**Ly6e (Lymphocyte antigen 6E), Mus musculus**

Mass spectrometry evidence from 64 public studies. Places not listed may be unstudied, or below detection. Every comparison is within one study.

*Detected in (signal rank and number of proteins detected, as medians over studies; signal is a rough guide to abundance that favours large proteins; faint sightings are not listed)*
- colon [rank 1800 of 9400 (2 studies, 1200 to 2300)]
- gonadal white adipocytes [rank 1700 of 7600 (1 study)]
- blood plasma [rank 670 of 1100 (2 studies, 500 to 840)]
- C2C12 myotubes [rank 1500 of 5400 (2 studies, 1000 to 2000)]
- pericytes [rank 1500 of 5000 (1 study)]
- Ba/F3 cells [rank 1400 of 4300 (2 studies, 810 to 2100)]
- macrophages [rank 1600 of 5500 (2 studies, 1100 to 2200)]
- prostate [rank 1400 of 3100 (2 studies, 1000 to 1900)]
- hepatocytes [rank 1900 of 5300 (2 studies, 1200 to 2600)]
- T cells [rank 2300 of 7400 (1 study)]
- LSK hematopoietic stem and progenitor cells [rank 1100 of 1500 (1 study)]
- urine [rank 1200 of 2000 (1 study)]
- lineage-negative bone marrow cells [rank 1800 of 4000 (1 study)]
- bone marrow-derived macrophages [rank 2300 of 6300 (3 studies, 1200 to 3300)]
- lung [rank 2700 of 8400 (3 studies, 1100 to 3600)]
- liver sinusoidal endothelial cells [rank 2300 of 6500 (1 study)]
- microglia [rank 2600 of 7800 (2 studies, 2000 to 3300)]
- pluripotent stem cells [rank 2600 of 7000 (1 study)]
- subcutaneous white adipose tissue [rank 2800 of 6900 (2 studies, 2500 to 3100)]
- MutuDC cells [rank 3000 of 6400 (1 study)]
- AML cells [rank 3100 of 5600 (1 study)]
- cytotoxic T cells [rank 3600 of 6800 (3 studies, 980 to 4500)]
- epididymal white adipose tissue [rank 3600 of 6700 (2 studies, 3600 to 3700)]
- CD8+ T cells [rank 3700 of 6900 (2 studies, 3400 to 4100)]
- blood progenitor cells [rank 4200 of 8300 (1 study)]
- brain [rank 3800 of 6900 (3 studies, 2500 to 4600)]
- hippocampus [rank 4300 of 7700 (3 studies, 890 to 4600)]
- primary neurons [rank 5500 of 9200 (1 study)]
- thalamus [rank 6000 of 8800 (1 study)]

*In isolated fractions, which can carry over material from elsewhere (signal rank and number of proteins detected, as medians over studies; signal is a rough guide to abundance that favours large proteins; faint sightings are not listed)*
- K7M2 cells, extracellular vesicles [rank 62 of 700 (1 study)]
- cultured cancer cell lines, extracellular vesicles [rank 310 of 1400 (1 study)]
- T-cell blasts, exosomes [rank 880 of 3500 (1 study)]
- bone marrow, membranes [rank 1900 of 8900 (1 study)]

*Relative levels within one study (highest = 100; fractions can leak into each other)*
- fractions of neural stem cells: whole 100, cytosol 60, nucleus 43
- fractions of 4T1 cells: small extracellular vesicles 100, motile vesicles 28, 2800 g pellet 13, large extracellular vesicles 11, down to blebbisomes 9

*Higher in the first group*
- activated vs naive [primary B cells from mouse lymph nodes]: 2.2× (n=3)
- LPS and IL-4 (24 h) vs naive [CD19+ B cells sorted from lymph nodes of adult C57BL/6 mice]: 4× (n=3)
- anti-CD40 (40 h) vs naive [B cells purified from lymph nodes of adult C57BL/6 mice]: 6.5× (n=3)
- anti-CD40 + IL-4 (40 h) vs naive [B cells purified from lymph nodes of adult C57BL/6 mice]: 2.6× (n=3)
- anti-IgM (40 h) vs naive [B cells purified from lymph nodes of adult C57BL/6 mice]: 4.3× (n=3)
- anti-IgM + anti-CD40 (40 h) vs naive [B cells purified from lymph nodes of adult C57BL/6 mice]: 3.6× (n=3); this study has 2 more such comparisons
- LPS (10 ng/ml, 24 h) vs untreated [bone marrow-derived macrophages differentiated in vitro with M-CSF from C57BL/6J mice]: 3.2× (n=4)
- 4 weeks vs 1 week of age [brain of C57BL/6J mice]: 1.9× (n=9)
- FOXK1 overexpression vs empty vector, non-stimulated [primary CD4+ T cells from mice transduced with a Foxk1 vector vs primary CD4+ T cells from mice transduced with an empty vector]: 1.9× (n=4)
- CD3/CD28 activation for 48 h vs non-stimulated, empty vector [primary CD4+ T cells from mice transduced with an empty vector]: 2× (n=4)
- Mycobacterium tuberculosis infection (MOI 5, 24 h) vs uninfected [J774.2 mouse macrophage cells]: 2× (n=3)
- liver-specific Uox knockout vs control [kidney of mice with hepatocyte-specific Uox deletion and control mice]: 2.3× (n=6)
- HPRT1 DsiRNA lipid nanoparticles vs no lipid nanoparticles, wild type [liver of mice]: 3.8× (n=3)
- advanced NASH (fibrotic) vs normal [liver of mice]: 2.4× (n=8)
- C26 tumour-bearing cachexia vs PBS control, both vehicle-treated [liver of adult male CD2F1 mice]: 1.7× (n=4)
- LPS (100 ng/ml, 24 h) vs untrained [macrophages differentiated in culture from mouse Hoxb8 progenitors with M-CSF]: 8.5× (n=4)
- poly(I:C) (10 µg/ml, 24 h) vs untrained [macrophages differentiated in culture from mouse Hoxb8 progenitors with M-CSF]: 12× (n=4)
- bafilomycin A1 vs mock [MutuDC dendritic cell line from mouse]: 2.8× (n=3)
- proximal tubule megalin deletion vs Cre-negative control, before cardiac arrest and CPR [24 h urine collections from adult LRP2(fl/fl);apoE-Cre mice]: 6.7× (n=2)

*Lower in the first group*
- TLR9 ligand added vs none, in Rock1 knockout B cells stimulated with anti-IgM and anti-CD40 [splenic CD23+ B cells from mice, purified and stimulated in vitro]: 1.4× (n=4)
- caloric restriction vs control diet [blood plasma of UM-HET3 mice]: 1.8× (n=26)
- cold (5 °C) vs thermoneutral (30 °C), 3 weeks [small-protein-enriched blood plasma of male C57BL/6J mice]: 1.7× (n=8)
- cycloheximide vs none, during 4.5 h anti-CD3 restimulation, wild type [in vitro activated cytotoxic T lymphocytes from mouse, maintained in IL-2]: 1.8× (n=4)
- cycloheximide vs none, during 4.5 h anti-CD3 restimulation, Usp30 knockout [in vitro activated cytotoxic T lymphocytes from mouse, maintained in IL-2]: 1.9× (n=4)
- Ctu1 knockout vs control, both with 50 nM rapamycin [mouse EPP2 pancreatic cancer cells with doxycycline-induced Cas9]: 3.3× (n=5)
- Elp3 knockout vs control, both with 50 nM rapamycin [mouse EPP2 pancreatic cancer cells with doxycycline-induced Cas9]: 2.8× (n=5)
- medium from Atg7 knockout adipocytes vs medium from wild type adipocytes, both on high-fat diet [medium conditioned for 24 h by gonadal white adipose tissue adipocytes from high-fat-diet-fed mice]: 2.6× (n=4)

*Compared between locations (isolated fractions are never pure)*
- MoVes vs small EVs [extracellular vesicles from mouse 4T1 breast cancer cells]: 3.2× lower (n=3)
- MoVes vs large EVs [extracellular vesicles from mouse 4T1 breast cancer cells]: 2.3× higher (n=3)
- brain capillary fraction vs whole brain lysate [Mus musculus]: 2.1× higher (n=4)
- lung vs liver, ZT7 [Mus musculus nuclear extract]: quantified only in Lung ZT7 (n=3)
- nucleus vs whole cell input [mouse neural stem cells]: 2.3× lower (n=4)
- TIS vs parental cell lysate [Mus musculus T-cell blasts]: quantified only in CD4 TIS (n=3)
- exosomes vs parental cell lysate [Mus musculus T-cell blasts]: 50× higher (n=3)